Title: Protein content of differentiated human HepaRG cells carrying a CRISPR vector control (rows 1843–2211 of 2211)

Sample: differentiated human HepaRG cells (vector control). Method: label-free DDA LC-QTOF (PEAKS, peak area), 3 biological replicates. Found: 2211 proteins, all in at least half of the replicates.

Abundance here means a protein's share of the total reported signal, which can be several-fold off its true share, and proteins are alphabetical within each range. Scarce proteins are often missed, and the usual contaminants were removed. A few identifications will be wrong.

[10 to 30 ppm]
{"Gene": "A0A2R8Y445", "Description": "Uncharacterized protein"}
{"Gene": "ABCF3", "Description": "ATP-binding cassette sub-family F member 3"}
{"Gene": "ABLIM1", "Description": "Actin-binding LIM protein 1"}
{"Gene": "ADSL", "Description": "Adenylosuccinate lyase"}
{"Gene": "AMACR", "Description": "Alpha-methylacyl-CoA racemase"}
{"Gene": "AP3D1", "Description": "AP-3 complex subunit delta-1"}
{"Gene": "APOH", "Description": "Beta-2-glycoprotein 1"}
{"Gene": "ARPC5L", "Description": "Actin-related protein 2/3 complex subunit 5-like protein"}
{"Gene": "ARSE", "Description": "Arylsulfatase E"}
{"Gene": "ARSL", "Description": "Arylsulfatase L"}
{"Gene": "ATAD1", "Description": "Outer mitochondrial transmembrane helix translocase"}
{"Gene": "ATP6V0D1", "Description": "V-type proton ATPase subunit d 1"}
{"Gene": "ATXN10", "Description": "Ataxin-10"}
{"Gene": "BABAM2", "Description": "BRISC and BRCA1-A complex member 2"}
{"Gene": "BCKDK", "Description": "Branched-chain alpha-ketoacid dehydrogenase kinase"}
{"Gene": "BLVRA", "Description": "Biliverdin reductase A"}
{"Gene": "BUB3", "Description": "Mitotic checkpoint protein BUB3"}
{"Gene": "BZW2", "Description": "BZW2 protein"}
{"Gene": "CAVIN2", "Description": "Caveolae-associated protein 2"}
{"Gene": "CBS", "Description": "Cystathionine beta-synthase"}
{"Gene": "CBSL", "Description": "Cystathionine beta-synthase-like protein"}
{"Gene": "CDK11B", "Description": "Cyclin-dependent kinase 11B"}
{"Gene": "CDK5", "Description": "Cyclin-dependent kinase 5"}
{"Gene": "CHD3", "Description": "Chromodomain-helicase-DNA-binding protein 3"}
{"Gene": "CHD4", "Description": "Chromodomain-helicase-DNA-binding protein 4"}
{"Gene": "CLINT1", "Description": "Clathrin interactor 1"}
{"Gene": "CLMN", "Description": "Calmin"}
{"Gene": "CNP", "Description": "2' 3'-cyclic-nucleotide 3'-phosphodiesterase"}
{"Gene": "COPG2", "Description": "Coatomer subunit gamma-2"}
{"Gene": "COPS5", "Description": "COP9 signalosome complex subunit 5"}
{"Gene": "CSNK2A2", "Description": "Casein kinase II subunit alpha'"}
{"Gene": "CYP4F12", "Description": "Cytochrome P450 4F12"}
{"Gene": "DDX18", "Description": "ATP-dependent RNA helicase DDX18"}
{"Gene": "DDX23", "Description": "Probable ATP-dependent RNA helicase DDX23"}
{"Gene": "DDX42", "Description": "ATP-dependent RNA helicase DDX42"}
{"Gene": "DERL1", "Description": "Derlin"}
{"Gene": "DNAJC13", "Description": "DnaJ homolog subfamily C member 13"}
{"Gene": "ECHDC2", "Description": "Enoyl-CoA hydratase domain-containing protein 2, mitochondrial"}
{"Gene": "EEF1E1", "Description": "Eukaryotic translation elongation factor 1 epsilon-1"}
{"Gene": "EGFR", "Description": "Epidermal growth factor receptor"}
{"Gene": "ELAC2", "Description": "Zinc phosphodiesterase ELAC protein 2"}
{"Gene": "ENPP4", "Description": "Bis(5'-adenosyl)-triphosphatase ENPP4"}
{"Gene": "FAM114A1", "Description": "Protein NOXP20"}
{"Gene": "FAM98A", "Description": "Protein FAM98A"}
{"Gene": "FDFT1", "Description": "Squalene synthase"}
{"Gene": "FTO", "Description": "Alpha-ketoglutarate-dependent dioxygenase FTO"}
{"Gene": "G3BP2", "Description": "Ras GTPase-activating protein-binding protein 2"}
{"Gene": "GAK", "Description": "Cyclin-G-associated kinase"}
{"Gene": "GBF1", "Description": "Golgi-specific brefeldin A-resistance guanine nucleotide exchange factor 1"}
{"Gene": "GCHFR", "Description": "GTP cyclohydrolase 1 feedback regulatory protein"}
{"Gene": "GDAP1", "Description": "Ganglioside-induced differentiation-associated protein 1"}
{"Gene": "GLYCTK", "Description": "Glycerate kinase"}
{"Gene": "GMPR2", "Description": "GMP reductase"}
{"Gene": "GNA13", "Description": "Guanine nucleotide-binding protein subunit alpha-13"}
{"Gene": "GOLT1B", "Description": "Vesicle transport protein GOT1B"}
{"Gene": "GPS1", "Description": "COP9 signalosome complex subunit 1"}
{"Gene": "GSDME", "Description": "Gasdermin-E"}
{"Gene": "GTF2I", "Description": "General transcription factor II-I"}
{"Gene": "H2AX", "Description": "Histone H2AX"}
{"Gene": "H3BN98", "Description": "40S ribosomal protein S15a"}
{"Gene": "HARS", "Description": "Histidine--tRNA ligase cytoplasmic"}
{"Gene": "HDAC2", "Description": "Histone deacetylase 2"}
{"Gene": "HEATR1", "Description": "HEAT repeat-containing protein 1"}
{"Gene": "HEATR3", "Description": "HEAT repeat-containing protein 3"}
{"Gene": "HIGD1A", "Description": "HIG1 domain family member 1A, mitochondrial"}
{"Gene": "HMGB2", "Description": "High mobility group protein B2"}
{"Gene": "IDE", "Description": "Insulin-degrading enzyme"}
{"Gene": "IFI30", "Description": "Gamma-interferon-inducible lysosomal thiol reductase"}
{"Gene": "IPO9", "Description": "Importin-9"}
{"Gene": "LAMC1", "Description": "Laminin subunit gamma-1"}
{"Gene": "LBP", "Description": "Lipopolysaccharide-binding protein"}
{"Gene": "LIN7A", "Description": "Protein lin-7 homolog A"}
{"Gene": "LIN7C", "Description": "Lin-7 homolog C (C. elegans) isoform CRA_b"}
{"Gene": "LSM2", "Description": "U6 snRNA-associated Sm-like protein LSm2"}
{"Gene": "M6PR", "Description": "Cation-dependent mannose-6-phosphate receptor"}
{"Gene": "MAP2", "Description": "Microtubule-associated protein 2"}
{"Gene": "MCM4", "Description": "DNA helicase"}
{"Gene": "MMS19", "Description": "MMS19 nucleotide excision repair protein homolog"}
{"Gene": "MRE11", "Description": "Double-strand break repair protein"}
{"Gene": "MRPL1", "Description": "Large ribosomal subunit protein uL1m"}
{"Gene": "MRPL38", "Description": "Large ribosomal subunit protein mL38"}
{"Gene": "MRPL46", "Description": "Large ribosomal subunit protein mL46"}
{"Gene": "MRPS17", "Description": "28S ribosomal protein S17 mitochondrial"}
{"Gene": "MT-ND5", "Description": "NADH-ubiquinone oxidoreductase chain 5"}
{"Gene": "MTA2", "Description": "Metastasis-associated protein MTA2"}
{"Gene": "MTHFS", "Description": "5-formyltetrahydrofolate cyclo-ligase"}
{"Gene": "MYO1D", "Description": "Unconventional myosin-Id"}
{"Gene": "NCKAP1", "Description": "Nck-associated protein 1"}
{"Gene": "NDUFAF4", "Description": "NADH dehydrogenase [ubiquinone] 1 alpha subcomplex assembly factor 4"}
{"Gene": "NEK9", "Description": "Serine/threonine-protein kinase Nek9"}
{"Gene": "NIF3L1", "Description": "NIF3-like protein 1"}
{"Gene": "NLRX1", "Description": "NLR family member X1"}
{"Gene": "NOL3", "Description": "Nucleolar protein 3"}
{"Gene": "NOL6", "Description": "Nucleolar protein 6"}
{"Gene": "NOMO1", "Description": "Nodal modulator 1"}
{"Gene": "NRBP1", "Description": "Nuclear receptor-binding protein"}
{"Gene": "NUP205", "Description": "Nuclear pore complex protein Nup205"}
{"Gene": "OGDHL", "Description": "2-oxoglutarate dehydrogenase-like, mitochondrial"}
{"Gene": "OXSM", "Description": "3-oxoacyl-[acyl-carrier-protein] synthase, mitochondrial"}
{"Gene": "PAFAH1B3", "Description": "Platelet-activating factor acetylhydrolase IB subunit gamma"}
{"Gene": "PARVA", "Description": "Alpha-parvin"}
{"Gene": "PHKB", "Description": "Phosphorylase b kinase regulatory subunit beta"}
{"Gene": "PIN1", "Description": "Peptidyl-prolyl cis-trans isomerase NIMA-interacting 1"}
{"Gene": "PLBD2", "Description": "Putative phospholipase B-like 2"}
{"Gene": "PLD3", "Description": "5'-3' exonuclease PLD3"}
{"Gene": "PLIN4", "Description": "Perilipin-4"}
{"Gene": "POLR2E", "Description": "DNA-directed RNA polymerases I II and III subunit RPABC1"}
{"Gene": "POLR2L", "Description": "DNA-directed RNA polymerases I, II, and III subunit RPABC5"}
{"Gene": "PPID", "Description": "Peptidyl-prolyl cis-trans isomerase D"}
{"Gene": "PPIL1", "Description": "Peptidyl-prolyl cis-trans isomerase-like 1"}
{"Gene": "PPP2R5D", "Description": "Serine/threonine-protein phosphatase 2A 56 kDa regulatory subunit"}
{"Gene": "PRKACB", "Description": "cAMP-dependent protein kinase catalytic subunit beta"}
{"Gene": "PRPSAP2", "Description": "Phosphoribosyl pyrophosphate synthase-associated protein 2"}
{"Gene": "PSMD9", "Description": "26S proteasome non-ATPase regulatory subunit 9"}
{"Gene": "PSMF1", "Description": "Proteasome inhibitor PI31 subunit"}
{"Gene": "PSPC1", "Description": "Paraspeckle component 1"}
{"Gene": "RAB1B", "Description": "Ras-related protein Rab-1B"}
{"Gene": "RAB5B", "Description": "Ras-related protein Rab-5B"}
{"Gene": "RHOB", "Description": "Rho-related GTP-binding protein RhoB"}
{"Gene": "RHOT2", "Description": "Mitochondrial Rho GTPase 2"}
{"Gene": "RPA2", "Description": "Replication protein A 32 kDa subunit"}
{"Gene": "SAA2", "Description": "Serum amyloid A-2 protein"}
{"Gene": "SART3", "Description": "Spliceosome associated factor 3, U4/U6 recycling protein"}
{"Gene": "SCYL1", "Description": "N-terminal kinase-like protein"}
{"Gene": "SEC11A", "Description": "Signal peptidase complex catalytic subunit SEC11"}
{"Gene": "SEPHS2", "Description": "Selenide, water dikinase 2"}
{"Gene": "SFN", "Description": "14-3-3 protein sigma"}
{"Gene": "SH3BGRL", "Description": "Adapter SH3BGRL"}
{"Gene": "SLC25A18", "Description": "Mitochondrial glutamate carrier 2"}
{"Gene": "SLC25A22", "Description": "Mitochondrial glutamate carrier 1"}
{"Gene": "SLC2A1", "Description": "Solute carrier family 2, facilitated glucose transporter member 1"}
{"Gene": "SMCHD1", "Description": "Structural maintenance of chromosomes flexible hinge domain-containing protein 1"}
{"Gene": "SMPD1", "Description": "Sphingomyelin phosphodiesterase"}
{"Gene": "SMPDL3A", "Description": "Cyclic GMP-AMP phosphodiesterase SMPDL3A"}
{"Gene": "SNRPB2", "Description": "U2 small nuclear ribonucleoprotein B''"}
{"Gene": "SNX2", "Description": "Sorting nexin-2"}
{"Gene": "SORT1", "Description": "Sortilin"}
{"Gene": "SPANXB1", "Description": "Sperm protein associated with the nucleus on the X chromosome B1"}
{"Gene": "SPANXC", "Description": "Sperm protein associated with the nucleus on the X chromosome C"}
{"Gene": "SPANXD", "Description": "Sperm protein associated with the nucleus on the X chromosome D"}
{"Gene": "SPCS2", "Description": "Signal peptidase complex subunit 2"}
{"Gene": "SQSTM1", "Description": "Sequestosome-1"}
{"Gene": "SRPK2", "Description": "SRSF protein kinase 2"}
{"Gene": "SRSF10", "Description": "Serine/arginine-rich-splicing factor 10"}
{"Gene": "STK25", "Description": "Serine/threonine-protein kinase 25"}
{"Gene": "STK26", "Description": "Serine/threonine-protein kinase 26"}
{"Gene": "STX17", "Description": "Syntaxin-17"}
{"Gene": "SUN2", "Description": "SUN domain-containing protein 2"}
{"Gene": "TBCD", "Description": "Tubulin-specific chaperone D"}
{"Gene": "TCAF2", "Description": "TRPM8 channel-associated factor 2"}
{"Gene": "TCERG1", "Description": "Transcription elongation regulator 1"}
{"Gene": "TEX10", "Description": "Testis-expressed protein 10"}
{"Gene": "TMEM263", "Description": "Transmembrane protein 263"}
{"Gene": "TMX2", "Description": "Thioredoxin domain containing 14 isoform CRA_a"}
{"Gene": "TP53RK", "Description": "EKC/KEOPS complex subunit TP53RK"}
{"Gene": "TUBAL3", "Description": "Tubulin alpha chain-like 3"}
{"Gene": "TUBG1", "Description": "Tubulin gamma-1 chain"}
{"Gene": "TUBG2", "Description": "Tubulin gamma-2 chain"}
{"Gene": "TXLNA", "Description": "Alpha-taxilin"}
{"Gene": "TXNRD2", "Description": "Thioredoxin reductase 2, mitochondrial"}
{"Gene": "UBAP2L", "Description": "Ubiquitin-associated protein 2-like"}
{"Gene": "UBE2K", "Description": "Ubiquitin-conjugating enzyme E2 K"}
{"Gene": "UBQLN2", "Description": "Ubiquilin-2"}
{"Gene": "UBR4", "Description": "E3 ubiquitin-protein ligase UBR4"}
{"Gene": "UGT1A3", "Description": "UDP-glucuronosyltransferase 1A3"}
{"Gene": "UGT2B15", "Description": "UDP-glucuronosyltransferase 2B15"}
{"Gene": "VPS26B", "Description": "Vacuolar protein sorting-associated protein 26B"}
{"Gene": "VPS45", "Description": "Vacuolar protein sorting-associated protein 45"}
{"Gene": "VPS4B", "Description": "Vacuolar protein sorting-associated protein 4B"}
{"Gene": "WDR18", "Description": "WD repeat-containing protein 18"}
{"Gene": "WDR77", "Description": "Methylosome protein WDR77"}
{"Gene": "XPO5", "Description": "Exportin-5"}
{"Gene": "ZW10", "Description": "Centromere/kinetochore protein zw10 homolog"}

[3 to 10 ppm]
{"Symbol": "A0A3B3ISV5", "Description": "Leucine-rich repeat-containing protein 57"}
{"Symbol": "AAAS", "Description": "Aladin"}
{"Symbol": "ABCC6", "Description": "Multidrug resistance-associated protein 6"}
{"Symbol": "ACAD10", "Description": "Acyl-CoA dehydrogenase family member 10"}
{"Symbol": "ACADS", "Description": "Short-chain-specific acyl-CoA dehydrogenase mitochondrial"}
{"Symbol": "ACOT1", "Description": "Acyl-coenzyme A thioesterase 1"}
{"Symbol": "ACOT7", "Description": "Cytosolic acyl coenzyme A thioester hydrolase"}
{"Symbol": "ACTR1B", "Description": "Beta-centractin"}
{"Symbol": "AGFG1", "Description": "Arf-GAP domain and FG repeat-containing protein 1"}
{"Symbol": "ALDH16A1", "Description": "Aldehyde dehydrogenase family 16 member A1"}
{"Symbol": "AP1S1", "Description": "AP complex subunit sigma"}
{"Symbol": "APPL1", "Description": "DCC-interacting protein 13-alpha"}
{"Symbol": "ARF5", "Description": "ADP-ribosylation factor 5"}
{"Symbol": "ARFGAP2", "Description": "ADP-ribosylation factor GTPase-activating protein 2"}
{"Symbol": "ARMCX3", "Description": "Armadillo repeat-containing X-linked protein 3"}
{"Symbol": "ARMT1", "Description": "Damage-control phosphatase ARMT1"}
{"Symbol": "ASCC3", "Description": "Activating signal cointegrator 1 complex subunit 3"}
{"Symbol": "ATL2", "Description": "Atlastin-2"}
{"Symbol": "AUP1", "Description": "Lipid droplet-regulating VLDL assembly factor AUP1"}
{"Symbol": "BCCIP", "Description": "BRCA2 and CDKN1A-interacting protein"}
{"Symbol": "BMS1", "Description": "Ribosome biogenesis protein BMS1 homolog"}
{"Symbol": "BTN3A3", "Description": "Butyrophilin subfamily 3 member A3"}
{"Symbol": "CAP2", "Description": "Adenylyl cyclase-associated protein"}
{"Symbol": "CASP6", "Description": "Caspase-6"}
{"Symbol": "CBX5", "Description": "Chromobox protein homolog 5"}
{"Symbol": "CDC73", "Description": "Parafibromin"}
{"Symbol": "CDKN2AIPNL", "Description": "CDKN2AIP N-terminal-like protein"}
{"Symbol": "CEBPZ", "Description": "CCAAT/enhancer-binding protein zeta"}
{"Symbol": "CHERP", "Description": "Calcium homeostasis endoplasmic reticulum protein"}
{"Symbol": "CHMP2A", "Description": "Charged multivesicular body protein 2a"}
{"Symbol": "CKMT1A", "Description": "Creatine kinase U-type mitochondrial"}
{"Symbol": "CKMT1B", "Description": "Creatine kinase U-type mitochondrial"}
{"Symbol": "CMAS", "Description": "N-acylneuraminate cytidylyltransferase"}
{"Symbol": "CNOT9", "Description": "CCR4-NOT transcription complex subunit 9"}
{"Symbol": "CPSF2", "Description": "Cleavage and polyadenylation specificity factor subunit 2"}
{"Symbol": "CPSF3", "Description": "Cleavage and polyadenylation specific factor 3 73kDa isoform CRA_b"}
{"Symbol": "CSK", "Description": "Tyrosine-protein kinase CSK"}
{"Symbol": "CSTF2", "Description": "Cleavage stimulation factor subunit 2"}
{"Symbol": "CSTF2T", "Description": "Cleavage stimulation factor subunit 2 tau variant"}
{"Symbol": "CUL2", "Description": "Cullin-2"}
{"Symbol": "CUL3", "Description": "Cullin-3"}
{"Symbol": "CUL4A", "Description": "Cullin-4A"}
{"Symbol": "CYP4F22", "Description": "Ultra-long-chain fatty acid omega-hydroxylase"}
{"Symbol": "DDX39A", "Description": "ATP-dependent RNA helicase DDX39A"}
{"Symbol": "DDX47", "Description": "Probable ATP-dependent RNA helicase DDX47"}
{"Symbol": "DDX56", "Description": "Probable ATP-dependent RNA helicase DDX56"}
{"Symbol": "DERA", "Description": "Deoxyribose-phosphate aldolase"}
{"Symbol": "DHX29", "Description": "ATP-dependent RNA helicase DHX29"}
{"Symbol": "DHX38", "Description": "Pre-mRNA-splicing factor ATP-dependent RNA helicase PRP16"}
{"Symbol": "DMAC2L", "Description": "ATP synthase subunit s, mitochondrial"}
{"Symbol": "DYNC1LI1", "Description": "Cytoplasmic dynein 1 light intermediate chain 1"}
{"Symbol": "EBNA1BP2", "Description": "EBNA1 binding protein 2 isoform CRA_d"}
{"Symbol": "EIF2B3", "Description": "Translation initiation factor eIF2B subunit gamma"}
{"Symbol": "EIF2B5", "Description": "Translation initiation factor eIF2B subunit epsilon"}
{"Symbol": "EIF4G3", "Description": "Eukaryotic translation initiation factor 4 gamma 3"}
{"Symbol": "EPB41L3", "Description": "Band 4.1-like protein 3"}
{"Symbol": "ERAP2", "Description": "Endoplasmic reticulum aminopeptidase 2"}
{"Symbol": "ERBIN", "Description": "Erbin"}
{"Symbol": "EXOC1", "Description": "Exocyst complex component 1"}
{"Symbol": "EXOC2", "Description": "Exocyst complex component 2"}
{"Symbol": "EXOSC4", "Description": "Exosome complex component RRP41"}
{"Symbol": "FBXO22", "Description": "F-box only protein 22"}
{"Symbol": "FTSJ3", "Description": "pre-rRNA 2'-O-ribose RNA methyltransferase FTSJ3"}
{"Symbol": "FXR2", "Description": "RNA-binding protein FXR2"}
{"Symbol": "GFAP", "Description": "Glial fibrillary acidic protein"}
{"Symbol": "GIGYF2", "Description": "GRB10-interacting GYF protein 2"}
{"Symbol": "GLYR1", "Description": "Cytokine-like nuclear factor N-PAC"}
{"Symbol": "GNAQ", "Description": "Guanine nucleotide-binding protein G(q) subunit alpha"}
{"Symbol": "GOLGA2", "Description": "Golgin subfamily A member 2"}
{"Symbol": "GOLPH3", "Description": "Golgi phosphoprotein 3"}
{"Symbol": "GOPC", "Description": "Golgi-associated PDZ and coiled-coil motif-containing protein"}
{"Symbol": "GSTT2", "Description": "Glutathione S-transferase theta-2"}
{"Symbol": "GSTT2B", "Description": "Em:AP000351.3 protein"}
{"Symbol": "GTPBP4", "Description": "GTP-binding protein 4"}
{"Symbol": "GYG1", "Description": "Glycogenin 1 isoform CRA_e"}
{"Symbol": "H1-10", "Description": "Histone H1.10"}
{"Symbol": "HDAC6", "Description": "Protein deacetylase HDAC6"}
{"Symbol": "HECTD1", "Description": "E3 ubiquitin-protein ligase HECTD1"}
{"Symbol": "HIP1R", "Description": "Huntingtin-interacting protein 1-related protein"}
{"Symbol": "HMBS", "Description": "Porphobilinogen deaminase"}
{"Symbol": "HMGN3", "Description": "High mobility group nucleosome-binding domain-containing protein 3"}
{"Symbol": "IK", "Description": "Protein Red"}
{"Symbol": "IL18", "Description": "Interleukin-18"}
{"Symbol": "INTS3", "Description": "Integrator complex subunit 3"}
{"Symbol": "ITGA2", "Description": "Integrin alpha-2"}
{"Symbol": "ITGA6", "Description": "Integrin alpha-6"}
{"Symbol": "KDELR2", "Description": "ER lumen protein-retaining receptor 2"}
{"Symbol": "KIF13A", "Description": "Kinesin-like protein KIF13A"}
{"Symbol": "KLC4", "Description": "Kinesin light chain 4"}
{"Symbol": "LDHAL6B", "Description": "L-lactate dehydrogenase A-like 6B"}
{"Symbol": "LIMCH1", "Description": "LIM and calponin homology domains-containing protein 1"}
{"Symbol": "LNPEP", "Description": "Leucyl-cystinyl aminopeptidase"}
{"Symbol": "LPGAT1", "Description": "Acyl-CoA:lysophosphatidylglycerol acyltransferase 1"}
{"Symbol": "LRP1B", "Description": "Low-density lipoprotein receptor-related protein 1B"}
{"Symbol": "LRRC57", "Description": "Leucine-rich repeat-containing protein 57"}
{"Symbol": "LUC7L3", "Description": "Luc7-like protein 3"}
{"Symbol": "MCM6", "Description": "DNA replication licensing factor MCM6"}
{"Symbol": "ME3", "Description": "Malic enzyme"}
{"Symbol": "MFN1", "Description": "Mitofusin-1"}
{"Symbol": "MIA3", "Description": "Transport and Golgi organization protein 1 homolog"}
{"Symbol": "MOB1A", "Description": "MOB kinase activator 1A"}
{"Symbol": "MPV17", "Description": "Mitochondrial inner membrane protein Mpv17"}
{"Symbol": "MRPL14", "Description": "Large ribosomal subunit protein uL14m"}
{"Symbol": "MRPL17", "Description": "Large ribosomal subunit protein bL17m"}
{"Symbol": "MRPS26", "Description": "Small ribosomal subunit protein mS26"}
{"Symbol": "MSMO1", "Description": "Methylsterol monooxygenase 1"}
{"Symbol": "MTOR", "Description": "Serine/threonine-protein kinase mTOR"}
{"Symbol": "MVD", "Description": "Diphosphomevalonate decarboxylase"}
{"Symbol": "NAA15", "Description": "N-alpha-acetyltransferase 15 NatA auxiliary subunit"}
{"Symbol": "NBAS", "Description": "NBAS subunit of NRZ tethering complex"}
{"Symbol": "NOC3L", "Description": "Nucleolar complex protein 3 homolog"}
{"Symbol": "NUP107", "Description": "Nuclear pore complex protein Nup107"}
{"Symbol": "NUP214", "Description": "cDNA FLJ79316 highly similar to Nuclear pore complex protein Nup214"}
{"Symbol": "NUP62", "Description": "Nuclear pore glycoprotein p62"}
{"Symbol": "NUP85", "Description": "Nuclear pore complex protein Nup85"}
{"Symbol": "NXF1", "Description": "Nuclear RNA export factor 1"}
{"Symbol": "OSBPL8", "Description": "Oxysterol-binding protein"}
{"Symbol": "OSTF1", "Description": "Osteoclast-stimulating factor 1"}
{"Symbol": "P3H1", "Description": "Prolyl 3-hydroxylase 1"}
{"Symbol": "PAPSS1", "Description": "Bifunctional 3'-phosphoadenosine 5'-phosphosulfate synthase 1"}
{"Symbol": "PI4KA", "Description": "Phosphatidylinositol 4-kinase alpha"}
{"Symbol": "PLRG1", "Description": "Pleiotropic regulator 1"}
{"Symbol": "POLR2B", "Description": "DNA-directed RNA polymerase subunit beta"}
{"Symbol": "PPCS", "Description": "Phosphopantothenate--cysteine ligase"}
{"Symbol": "PPIC", "Description": "Peptidyl-prolyl cis-trans isomerase C"}
{"Symbol": "PPP1R10", "Description": "Serine/threonine-protein phosphatase 1 regulatory subunit 10"}
{"Symbol": "PPP2R5C", "Description": "Serine/threonine-protein phosphatase 2A 56 kDa regulatory subunit gamma isoform"}
{"Symbol": "PPT1", "Description": "Palmitoyl-protein thioesterase 1"}
{"Symbol": "PRKAB1", "Description": "5'-AMP-activated protein kinase subunit beta-1"}
{"Symbol": "PRKAB2", "Description": "5'-AMP-activated protein kinase subunit beta-2"}
{"Symbol": "PRMT1", "Description": "Protein arginine N-methyltransferase 1"}
{"Symbol": "PRODH", "Description": "Proline dehydrogenase 1, mitochondrial"}
{"Symbol": "PRPS2", "Description": "Ribose-phosphate pyrophosphokinase 2"}
{"Symbol": "PTER", "Description": "N-acetyltaurine hydrolase"}
{"Symbol": "PTPMT1", "Description": "Phosphatidylglycerophosphatase and protein-tyrosine phosphatase 1"}
{"Symbol": "PUDP", "Description": "Pseudouridine-5'-phosphatase"}
{"Symbol": "PXN", "Description": "Paxillin"}
{"Symbol": "RAB13", "Description": "Ras-related protein Rab-13"}
{"Symbol": "RALGAPB", "Description": "Ral GTPase-activating protein subunit beta"}
{"Symbol": "RAP2C", "Description": "Ras-related protein Rap-2c"}
{"Symbol": "RBM12B", "Description": "RNA-binding protein 12B"}
{"Symbol": "RBM15", "Description": "RNA-binding protein 15"}
{"Symbol": "RBM3", "Description": "RNA-binding protein 3"}
{"Symbol": "RELCH", "Description": "RAB11-binding protein RELCH"}
{"Symbol": "RFC5", "Description": "Replication factor C subunit 5"}
{"Symbol": "RFTN1", "Description": "Raft-linking protein isoform CRA_c"}
{"Symbol": "RNF213", "Description": "E3 ubiquitin-protein ligase RNF213"}
{"Symbol": "RPS6KA3", "Description": "Non-specific serine/threonine protein kinase"}
{"Symbol": "RRS1", "Description": "Ribosome biogenesis regulatory protein homolog"}
{"Symbol": "SDCBP", "Description": "cDNA FLJ55055 moderately similar to Syntenin-1"}
{"Symbol": "SERPINE1", "Description": "Plasminogen activator inhibitor 1"}
{"Symbol": "SERPING1", "Description": "Plasma protease C1 inhibitor"}
{"Symbol": "SF3A2", "Description": "Splicing factor 3A subunit 2"}
{"Symbol": "SH3GLB1", "Description": "Endophilin-B1"}
{"Symbol": "SLK", "Description": "STE20-like serine/threonine-protein kinase"}
{"Symbol": "SNRPC", "Description": "U1 small nuclear ribonucleoprotein C"}
{"Symbol": "SNTB2", "Description": "Beta-2-syntrophin"}
{"Symbol": "SNX1", "Description": "Sorting nexin-1"}
{"Symbol": "SNX9", "Description": "Sorting nexin-9"}
{"Symbol": "SON", "Description": "Protein SON"}
{"Symbol": "SRSF4", "Description": "Serine/arginine-rich splicing factor 4"}
{"Symbol": "SYMPK", "Description": "Symplekin"}
{"Symbol": "TBCB", "Description": "Tubulin-folding cofactor B"}
{"Symbol": "TBL3", "Description": "Transducin beta-like protein 3"}
{"Symbol": "THOC2", "Description": "THO complex subunit 2"}
{"Symbol": "TM9SF2", "Description": "Transmembrane 9 superfamily member 2"}
{"Symbol": "TNPO2", "Description": "Transportin-2"}
{"Symbol": "TRIR", "Description": "Telomerase RNA component-interacting RNase"}
{"Symbol": "TUBB4A", "Description": "Tubulin beta-4A chain"}
{"Symbol": "TUBB8", "Description": "Tubulin beta-8 chain"}
{"Symbol": "UBA6", "Description": "Ubiquitin-like modifier-activating enzyme 6"}
{"Symbol": "UGT2B7", "Description": "UDP-glucuronosyltransferase 2B7"}
{"Symbol": "UNC45A", "Description": "Protein unc-45 homolog A"}
{"Symbol": "UPP1", "Description": "Uridine phosphorylase 1"}
{"Symbol": "USP10", "Description": "Ubiquitin carboxyl-terminal hydrolase 10"}
{"Symbol": "USP47", "Description": "Ubiquitin carboxyl-terminal hydrolase 47"}
{"Symbol": "UTP14A", "Description": "U3 small nucleolar RNA-associated protein 14 homolog A"}
{"Symbol": "UTRN", "Description": "Utrophin"}
{"Symbol": "VAC14", "Description": "Protein VAC14 homolog"}
{"Symbol": "VKORC1L1", "Description": "Vitamin K epoxide reductase complex subunit 1-like protein 1"}
{"Symbol": "WASHC5", "Description": "WASH complex subunit 5"}
{"Symbol": "WDR36", "Description": "WD repeat-containing protein 36"}

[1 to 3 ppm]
{"Gene": "ALDH1A2", "Protein": "Retinal dehydrogenase 2"}
{"Gene": "CCDC127", "Protein": "Coiled-coil domain-containing protein 127"}
{"Gene": "CKAP5", "Protein": "Cytoskeleton-associated protein 5"}
{"Gene": "ITGB5", "Protein": "Integrin beta-5"}
{"Gene": "LRBA", "Protein": "Lipopolysaccharide-responsive and beige-like anchor protein"}
{"Gene": "MAP1S", "Protein": "Microtubule-associated protein 1S"}
{"Gene": "POGLUT3", "Protein": "Protein O-glucosyltransferase 3"}
{"Gene": "RANBP6", "Protein": "Ran-binding protein 6"}
{"Gene": "SNX5", "Protein": "Sorting nexin-5"}
{"Gene": "STRBP", "Protein": "Spermatid perinuclear RNA-binding protein"}
{"Gene": "VARS2", "Protein": "Valine--tRNA ligase, mitochondrial"}
{"Gene": "ZZEF1", "Protein": "Zinc finger ZZ-type and EF-hand domain-containing protein 1"}

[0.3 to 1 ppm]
{"Gene": "EFR3A", "Name": "Protein EFR3 homolog A"}
{"Gene": "NCAPD2", "Name": "Condensin complex subunit 1"}